SYAP1 Synapse-associated protein 1 in Sus scrofa

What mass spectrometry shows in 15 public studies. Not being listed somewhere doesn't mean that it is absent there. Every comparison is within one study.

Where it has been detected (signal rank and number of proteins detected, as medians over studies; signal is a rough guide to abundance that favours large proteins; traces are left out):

- oocytes — rank 110 of 1700 (1 study)
- endometrium — rank 810 of 5100 (1 study)
- anterior pituitary cells — rank 1600 of 6400 (1 study)
- cerebral cortex — rank 1400 of 4600 (1 study)
- lung lower lobe — rank 1500 of 3200 (1 study)
- IPEC-J2 cells — rank 1300 of 2000 (1 study)
- lung — rank 1900 of 4600 (1 study)
- lung — rank 1800 of 4200 (2 studies, 1400 to 2300)
- lung upper lobe — rank 1500 of 2900 (1 study)
- caudate nucleus — rank 2100 of 5100 (1 study)
- distal colon — rank 1800 of 3200 (1 study)
- IPEC-J2 cells (Sus scrofa with Salmonella enterica) — rank 1400 of 2100 (1 study)
- pancreatic ductal organoids — rank 2900 of 8300 (1 study)
- liver — rank 2500 of 5600 (1 study)
- left ventricle — rank 2400 of 5000 (1 study)
- left atrium — rank 2600 of 5200 (1 study)
- right atrium — rank 2600 of 5200 (1 study)
- pancreas — rank 3100 of 6500 (2 studies, 2900 to 3400)
- right ventricle — rank 2800 of 5000 (1 study)